**VIT_07s0104g01080 (MPN domain-containing protein), Vitis vinifera**

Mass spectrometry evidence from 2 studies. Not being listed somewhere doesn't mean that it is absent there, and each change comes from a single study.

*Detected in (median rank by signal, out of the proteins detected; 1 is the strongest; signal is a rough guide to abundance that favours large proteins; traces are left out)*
- berry skin [#270 of 1000 (1 study)]
- berry skin (Vitis vinifera with Vitis berlandieri with Vitis riparia) [#490 of 1000 (1 study)]
- leaf petiole (Vitis vinifera with Grapevine red blotch virus) [#1200 of 4000 (1 study)]
- berry skin (Vitis vinifera with Vitis labrusca) [#560 of 820 (1 study)]
- leaf petiole [#1400 of 3900 (1 study)]
- leaf (Vitis vinifera with Grapevine red blotch virus) [#1800 of 3000 (1 study)]
- leaf [#2000 of 2900 (1 study)]